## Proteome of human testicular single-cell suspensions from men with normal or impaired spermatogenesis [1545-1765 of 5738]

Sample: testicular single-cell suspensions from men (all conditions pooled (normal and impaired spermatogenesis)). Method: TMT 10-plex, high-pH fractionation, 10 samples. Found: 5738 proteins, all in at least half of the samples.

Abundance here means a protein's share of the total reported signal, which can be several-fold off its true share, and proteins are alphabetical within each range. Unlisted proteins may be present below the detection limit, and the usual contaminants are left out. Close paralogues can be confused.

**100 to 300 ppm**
{"gene name": "ABCD1", "protein name": "ATP-binding cassette sub-family D member 1"}
{"gene name": "ABCD3", "protein name": "ATP-binding cassette sub-family D member 3"}
{"gene name": "ACACA", "protein name": "Acetyl-CoA carboxylase 1"}
{"gene name": "ACBD3", "protein name": "Golgi resident protein GCP60"}
{"gene name": "ACOT9", "protein name": "Acyl-coenzyme A thioesterase 9, mitochondrial"}
{"gene name": "ACOX1", "protein name": "Peroxisomal acyl-coenzyme A oxidase 1"}
{"gene name": "ACSL3", "protein name": "Fatty acid CoA ligase Acsl3"}
{"gene name": "ACYP1", "protein name": "Acylphosphatase-1"}
{"gene name": "ADAM32", "protein name": "Disintegrin and metalloproteinase domain-containing protein 32"}
{"gene name": "ADNP", "protein name": "Activity-dependent neuroprotector homeobox protein"}
{"gene name": "AK4", "protein name": "Adenylate kinase 4, mitochondrial"}
{"gene name": "ALDH1A2", "protein name": "Retinal dehydrogenase 2"}
{"gene name": "ANXA11", "protein name": "Annexin A11"}
{"gene name": "APPL1", "protein name": "DCC-interacting protein 13-alpha"}
{"gene name": "ARF3/ARF1", "protein name": "ADP-ribosylation factor 3"}
{"gene name": "ARF4", "protein name": "ADP-ribosylation factor 4"}
{"gene name": "ARFGEF2", "protein name": "Brefeldin A-inhibited guanine nucleotide-exchange protein 2"}
{"gene name": "ARIH1", "protein name": "E3 ubiquitin-protein ligase ARIH1"}
{"gene name": "ARL3", "protein name": "ADP-ribosylation factor-like protein 3"}
{"gene name": "ASH2L", "protein name": "Set1/Ash2 histone methyltransferase complex subunit ASH2"}
{"gene name": "ASS1", "protein name": "Argininosuccinate synthase"}
{"gene name": "ATG3", "protein name": "Ubiquitin-like-conjugating enzyme ATG3"}
{"gene name": "ATG7", "protein name": "Ubiquitin-like modifier-activating enzyme ATG7"}
{"gene name": "ATP13A1", "protein name": "Endoplasmic reticulum transmembrane helix translocase"}
{"gene name": "ATP1B1", "protein name": "Sodium/potassium-transporting ATPase subunit beta-1"}
{"gene name": "ATXN2", "protein name": "Ataxin-2"}
{"gene name": "BAG5", "protein name": "BAG family molecular chaperone regulator 5"}
{"gene name": "BAZ1A", "protein name": "Bromodomain adjacent to zinc finger domain protein 1A"}
{"gene name": "CALCOCO2", "protein name": "Calcium-binding and coiled-coil domain-containing protein 2"}
{"gene name": "CAMK4", "protein name": "Calcium/calmodulin-dependent protein kinase type IV"}
{"gene name": "CAPN1", "protein name": "Calpain-1 catalytic subunit"}
{"gene name": "CAVIN3", "protein name": "Caveolae-associated protein 3"}
{"gene name": "CDC42", "protein name": "Cell division control protein 42 homolog"}
{"gene name": "CDH2", "protein name": "Cadherin-2"}
{"gene name": "CENPV", "protein name": "Centromere protein V"}
{"gene name": "CFAP298", "protein name": "Cilia- and flagella-associated protein 298"}
{"gene name": "CFDP1", "protein name": "Craniofacial development protein 1"}
{"gene name": "CHMP2B", "protein name": "Charged multivesicular body protein 2b"}
{"gene name": "CKAP2", "protein name": "Cytoskeleton-associated protein 2"}
{"gene name": "CLIC1", "protein name": "Chloride intracellular channel protein 1"}
{"gene name": "CLTA", "protein name": "Clathrin light chain A"}
{"gene name": "CLTCL1", "protein name": "Clathrin heavy chain 2"}
{"gene name": "CLUH", "protein name": "Clustered mitochondria protein homolog"}
{"gene name": "CNOT10", "protein name": "CCR4-NOT transcription complex subunit 10"}
{"gene name": "COG5", "protein name": "Conserved oligomeric Golgi complex subunit 5"}
{"gene name": "COL6A1", "protein name": "Collagen alpha-1(VI) chain"}
{"gene name": "COX5B", "protein name": "Cytochrome c oxidase subunit 5B, mitochondrial"}
{"gene name": "CPT1A", "protein name": "Carnitine O-palmitoyltransferase 1, liver isoform"}
{"gene name": "CRYZ", "protein name": "Quinone oxidoreductase"}
{"gene name": "CSRP1", "protein name": "Cysteine and glycine-rich protein 1"}
{"gene name": "CTDP1", "protein name": "RNA polymerase II subunit A C-terminal domain phosphatase"}
{"gene name": "CYP20A1", "protein name": "Cytochrome P450 20A1"}
{"gene name": "CYP51A1", "protein name": "Lanosterol 14-alpha demethylase"}
{"gene name": "DBNL", "protein name": "Drebrin-like protein"}
{"gene name": "DCAF7", "protein name": "DDB1- and CUL4-associated factor 7"}
{"gene name": "DCTN3", "protein name": "Dynactin subunit 3"}
{"gene name": "DCUN1D1", "protein name": "DCN1-like protein 1"}
{"gene name": "DDAH1", "protein name": "N(G),N(G)-dimethylarginine dimethylaminohydrolase 1"}
{"gene name": "DDOST", "protein name": "Dolichyl-diphosphooligosaccharide--protein glycosyltransferase 48 kDa subunit"}
{"gene name": "DHX29", "protein name": "ATP-dependent RNA helicase DHX29"}
{"gene name": "DHX36", "protein name": "ATP-dependent DNA/RNA helicase DHX36"}
{"gene name": "DIDO1", "protein name": "Death-inducer obliterator 1"}
{"gene name": "DIS3", "protein name": "Exosome complex exonuclease RRP44"}
{"gene name": "DNAAF3", "protein name": "Dynein axonemal assembly factor 3"}
{"gene name": "DPCD", "protein name": "Protein DPCD"}
{"gene name": "DPY19L2", "protein name": "Probable C-mannosyltransferase DPY19L2"}
{"gene name": "DUT", "protein name": "Deoxyuridine 5'-triphosphate nucleotidohydrolase, mitochondrial"}
{"gene name": "EEFSEC", "protein name": "Selenocysteine-specific elongation factor"}
{"gene name": "EHD4", "protein name": "EH domain-containing protein 4"}
{"gene name": "EIF2S3/EIF2S3B", "protein name": "Eukaryotic translation initiation factor 2 subunit 3"}
{"gene name": "EMC1", "protein name": "ER membrane protein complex subunit 1"}
{"gene name": "ENSA", "protein name": "Alpha-endosulfine"}
{"gene name": "ERAP1", "protein name": "Endoplasmic reticulum aminopeptidase 1"}
{"gene name": "ERC1", "protein name": "ELKS/Rab6-interacting/CAST family member 1"}
{"gene name": "ERCC3", "protein name": "General transcription and DNA repair factor IIH helicase/translocase subunit XPB"}
{"gene name": "ERLIN1", "protein name": "Erlin-1"}
{"gene name": "ERMP1", "protein name": "Endoplasmic reticulum metallopeptidase 1"}
{"gene name": "ESD", "protein name": "S-formylglutathione hydrolase"}
{"gene name": "FAM209B", "protein name": "Protein FAM209B"}
{"gene name": "FDXR", "protein name": "NADPH:adrenodoxin oxidoreductase, mitochondrial"}
{"gene name": "FECH", "protein name": "Ferrochelatase, mitochondrial"}
{"gene name": "FHL1", "protein name": "Four and a half LIM domains protein 1"}
{"gene name": "FKBP8", "protein name": "Peptidyl-prolyl cis-trans isomerase FKBP8"}
{"gene name": "GAK", "protein name": "Cyclin-G-associated kinase"}
{"gene name": "GALK1", "protein name": "Galactokinase"}
{"gene name": "GLG1", "protein name": "Golgi apparatus protein 1"}
{"gene name": "GLT8D1", "protein name": "Glycosyltransferase 8 domain-containing protein 1"}
{"gene name": "GOLGA1", "protein name": "Golgin subfamily A member 1"}
{"gene name": "GOLGA2", "protein name": "Golgin subfamily A member 2"}
{"gene name": "GPX1", "protein name": "Glutathione peroxidase 1"}
{"gene name": "GRIPAP1", "protein name": "GRIP1-associated protein 1"}
{"gene name": "GRPEL1", "protein name": "GrpE protein homolog 1, mitochondrial"}
{"gene name": "GSTZ1", "protein name": "Maleylacetoacetate isomerase"}
{"gene name": "H2BC21/H2BC3/H2BC17", "protein name": "Histone H2B type 2-E"}
{"gene name": "H6PD", "protein name": "GDH/6PGL endoplasmic bifunctional protein"}
{"gene name": "HMGN4", "protein name": "High mobility group nucleosome-binding domain-containing protein 4"}
{"gene name": "HSD17B12", "protein name": "Very-long-chain 3-oxoacyl-CoA reductase"}
{"gene name": "HSPA1L", "protein name": "Heat shock 70 kDa protein 1-like"}
{"gene name": "IFT43", "protein name": "Intraflagellar transport protein 43 homolog"}
{"gene name": "IK", "protein name": "Protein Red"}
{"gene name": "IPO11", "protein name": "Importin-11"}
{"gene name": "IPO7", "protein name": "Importin-7"}
{"gene name": "KIAA1217", "protein name": "Sickle tail protein homolog"}
{"gene name": "KLC4", "protein name": "Kinesin light chain 4"}
{"gene name": "KLHL10", "protein name": "Kelch-like protein 10"}
{"gene name": "LAMP1", "protein name": "Lysosome-associated membrane glycoprotein 1"}
{"gene name": "LAS1L", "protein name": "Ribosomal biogenesis protein LAS1L"}
{"gene name": "LIPE", "protein name": "Hormone-sensitive lipase"}
{"gene name": "MAPK3", "protein name": "Mitogen-activated protein kinase 3"}
{"gene name": "MICAL1", "protein name": "[F-actin]-monooxygenase MICAL1"}
{"gene name": "MPI", "protein name": "Mannose-6-phosphate isomerase"}
{"gene name": "MTA1", "protein name": "Metastasis-associated protein MTA1"}
{"gene name": "MTAP", "protein name": "S-methyl-5'-thioadenosine phosphorylase"}
{"gene name": "MTMR6", "protein name": "Phosphatidylinositol-3,5-bisphosphate 3-phosphatase MTMR6"}
{"gene name": "MXRA7", "protein name": "Matrix-remodeling-associated protein 7"}
{"gene name": "NAA50", "protein name": "N-alpha-acetyltransferase 50"}
{"gene name": "NDUFA9", "protein name": "NADH dehydrogenase [ubiquinone] 1 alpha subcomplex subunit 9, mitochondrial"}
{"gene name": "NDUFS2", "protein name": "NADH dehydrogenase [ubiquinone] iron-sulfur protein 2, mitochondrial"}
{"gene name": "NDUFV2", "protein name": "NADH dehydrogenase [ubiquinone] flavoprotein 2, mitochondrial"}
{"gene name": "NEMF", "protein name": "Ribosome quality control complex subunit NEMF"}
{"gene name": "NHLRC2", "protein name": "NHL repeat-containing protein 2"}
{"gene name": "NIBAN2", "protein name": "Protein Niban 2"}
{"gene name": "NMES1", "protein name": "Normal mucosa of esophagus-specific gene 1 protein"}
{"gene name": "NMT2", "protein name": "Glycylpeptide N-tetradecanoyltransferase 2"}
{"gene name": "NUDCD1", "protein name": "NudC domain-containing protein 1"}
{"gene name": "NUDCD2", "protein name": "NudC domain-containing protein 2"}
{"gene name": "NUP85", "protein name": "Nuclear pore complex protein Nup85"}
{"gene name": "OCRL", "protein name": "Inositol polyphosphate 5-phosphatase OCRL"}
{"gene name": "OGA", "protein name": "Protein O-GlcNAcase"}
{"gene name": "PABPN1", "protein name": "Polyadenylate-binding protein 2"}
{"gene name": "PALM", "protein name": "Paralemmin-1"}
{"gene name": "PANK4", "protein name": "4'-phosphopantetheine phosphatase"}
{"gene name": "PFAS", "protein name": "Phosphoribosylformylglycinamidine synthase"}
{"gene name": "PGRMC1", "protein name": "Membrane-associated progesterone receptor component 1"}
{"gene name": "PICALM", "protein name": "Phosphatidylinositol-binding clathrin assembly protein"}
{"gene name": "PIP4K2C", "protein name": "Phosphatidylinositol 5-phosphate 4-kinase type-2 gamma"}
{"gene name": "POLB", "protein name": "DNA polymerase beta"}
{"gene name": "PPIH", "protein name": "Peptidyl-prolyl cis-trans isomerase H"}
{"gene name": "PPM1A", "protein name": "Protein phosphatase 1A"}
{"gene name": "PPP2CB", "protein name": "Serine/threonine-protein phosphatase 2A catalytic subunit beta isoform"}
{"gene name": "PPP3CA", "protein name": "Protein phosphatase 3 catalytic subunit alpha"}
{"gene name": "PRKRA", "protein name": "Interferon-inducible double-stranded RNA-dependent protein kinase activator A"}
{"gene name": "PRRC1", "protein name": "Protein PRRC1"}
{"gene name": "PRRC2A", "protein name": "Protein PRRC2A"}
{"gene name": "PSMB2", "protein name": "Proteasome subunit beta type-2"}
{"gene name": "PSMB4", "protein name": "Proteasome subunit beta type-4"}
{"gene name": "PSMD5", "protein name": "26S proteasome non-ATPase regulatory subunit 5"}
{"gene name": "PSMD8", "protein name": "26S proteasome non-ATPase regulatory subunit 8"}
{"gene name": "PUM3", "protein name": "Pumilio homolog 3"}
{"gene name": "RAB3GAP1", "protein name": "Rab3 GTPase-activating protein catalytic subunit"}
{"gene name": "RAD21", "protein name": "Double-strand-break repair protein rad21 homolog"}
{"gene name": "RAI14", "protein name": "Ankycorbin"}
{"gene name": "RBKS", "protein name": "Ribokinase"}
{"gene name": "RBM12", "protein name": "RNA-binding protein 12"}
{"gene name": "RBM34", "protein name": "RNA-binding protein 34"}
{"gene name": "RBM4/RBM4B", "protein name": "RNA-binding protein 4"}
{"gene name": "RCC2", "protein name": "Protein RCC2"}
{"gene name": "REEP5", "protein name": "Receptor expression-enhancing protein 5"}
{"gene name": "RIC8A", "protein name": "Chaperone Ric-8A"}
{"gene name": "ROPN1/ROPN1B", "protein name": "Ropporin-1A"}
{"gene name": "RPL19", "protein name": "Large ribosomal subunit protein eL19"}
{"gene name": "RPL26/RPL26L1", "protein name": "Large ribosomal subunit protein uL24"}
{"gene name": "RPL32", "protein name": "Large ribosomal subunit protein eL32"}
{"gene name": "RPS15", "protein name": "Small ribosomal subunit protein uS19"}
{"gene name": "RRM1", "protein name": "Ribonucleoside-diphosphate reductase large subunit"}
{"gene name": "RTF1", "protein name": "RNA polymerase-associated protein RTF1 homolog"}
{"gene name": "S100A4", "protein name": "Protein S100-A4"}
{"gene name": "SAFB2", "protein name": "Scaffold attachment factor B2"}
{"gene name": "SAMM50", "protein name": "Sorting and assembly machinery component 50 homolog"}
{"gene name": "SCARB2", "protein name": "Lysosome membrane protein 2"}
{"gene name": "SCML2", "protein name": "Sex comb on midleg-like protein 2"}
{"gene name": "SDF4", "protein name": "45 kDa calcium-binding protein"}
{"gene name": "SGCD", "protein name": "Delta-sarcoglycan"}
{"gene name": "SKP1", "protein name": "S-phase kinase-associated protein 1"}
{"gene name": "SLC38A10", "protein name": "Solute carrier family 38 member 10"}
{"gene name": "SLC4A1", "protein name": "Band 3 anion transport protein"}
{"gene name": "SLIRP", "protein name": "SRA stem-loop-interacting RNA-binding protein, mitochondrial"}
{"gene name": "SMARCA4", "protein name": "SWI/SNF-related matrix-associated actin-dependent regulator of chromatin subfamily A member 4"}
{"gene name": "SMARCE1", "protein name": "SWI/SNF-related matrix-associated actin-dependent regulator of chromatin subfamily E member 1"}
{"gene name": "SNAP29", "protein name": "Synaptosomal-associated protein 29"}
{"gene name": "SNCG", "protein name": "Gamma-synuclein"}
{"gene name": "SNW1", "protein name": "SNW domain-containing protein 1"}
{"gene name": "SORBS3", "protein name": "Vinexin"}
{"gene name": "SPDL1", "protein name": "Protein Spindly"}
{"gene name": "SPECC1L", "protein name": "Cytospin-A"}
{"gene name": "SQOR", "protein name": "Sulfide:quinone oxidoreductase, mitochondrial"}
{"gene name": "SRBD1", "protein name": "S1 RNA-binding domain-containing protein 1"}
{"gene name": "SRP14", "protein name": "Signal recognition particle 14 kDa protein"}
{"gene name": "SRPRB", "protein name": "Signal recognition particle receptor subunit beta"}
{"gene name": "SRRM1", "protein name": "Serine/arginine repetitive matrix protein 1"}
{"gene name": "SSX2IP", "protein name": "Afadin- and alpha-actinin-binding protein"}
{"gene name": "STK33", "protein name": "Serine/threonine-protein kinase 33"}
{"gene name": "STOM", "protein name": "Stomatin"}
{"gene name": "SUPV3L1", "protein name": "ATP-dependent RNA helicase SUPV3L1, mitochondrial"}
{"gene name": "SWAP70", "protein name": "Switch-associated protein 70"}
{"gene name": "SYAP1", "protein name": "Synapse-associated protein 1"}
{"gene name": "SYCP2", "protein name": "Synaptonemal complex protein 2"}
{"gene name": "SYNE3", "protein name": "Nesprin-3"}
{"gene name": "SYPL1", "protein name": "Synaptophysin-like protein 1"}
{"gene name": "TASOR", "protein name": "Protein TASOR"}
{"gene name": "TATDN1", "protein name": "Deoxyribonuclease TATDN1"}
{"gene name": "TCEAL3", "protein name": "Transcription elongation factor A protein-like 3"}
{"gene name": "TEX264", "protein name": "Testis-expressed protein 264"}
{"gene name": "TM9SF2", "protein name": "Transmembrane 9 superfamily member 2"}
{"gene name": "TMOD3", "protein name": "Tropomodulin-3"}
{"gene name": "TNPO3", "protein name": "Transportin-3"}
{"gene name": "TPPP2", "protein name": "Tubulin polymerization-promoting protein family member 2"}
{"gene name": "TRUB1", "protein name": "Pseudouridylate synthase TRUB1"}
{"gene name": "TUBB2A/TUBB2B", "protein name": "Tubulin beta-2A chain"}
{"gene name": "TXLNA", "protein name": "Alpha-taxilin"}
{"gene name": "UBE2V1", "protein name": "Ubiquitin-conjugating enzyme E2 variant 1"}
{"gene name": "UGDH", "protein name": "UDP-glucose 6-dehydrogenase"}
{"gene name": "USP4", "protein name": "Ubiquitin carboxyl-terminal hydrolase 4"}
{"gene name": "VPS26A", "protein name": "Vacuolar protein sorting-associated protein 26A"}
{"gene name": "WDR12", "protein name": "Ribosome biogenesis protein WDR12"}
{"gene name": "WDR18", "protein name": "WD repeat-containing protein 18"}
{"gene name": "WDR33", "protein name": "pre-mRNA 3' end processing protein WDR33"}
{"gene name": "WRNIP1", "protein name": "ATPase WRNIP1"}
{"gene name": "YKT6", "protein name": "Synaptobrevin homolog YKT6"}
{"gene name": "ZC3H15", "protein name": "Zinc finger CCCH domain-containing protein 15"}
{"gene name": "ZPBP", "protein name": "Zona pellucida-binding protein 1"}